RAC1 Ras-related C3 botulinum toxin substrate 1 in Salmo salar

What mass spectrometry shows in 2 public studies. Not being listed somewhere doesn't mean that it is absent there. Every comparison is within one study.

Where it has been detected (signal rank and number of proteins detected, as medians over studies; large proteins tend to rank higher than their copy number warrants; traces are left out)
  medulla oblongata [#670 of 9100 (1 study)]
  optic tectum [#780 of 9400 (1 study)]
  telencephalon [#1100 of 9700 (1 study)]
  skin mucus [#360 of 860 (1 study)]
  cerebellum [#1200 of 9300 (1 study)]
  pituitary gland [#1600 of 9400 (1 study)]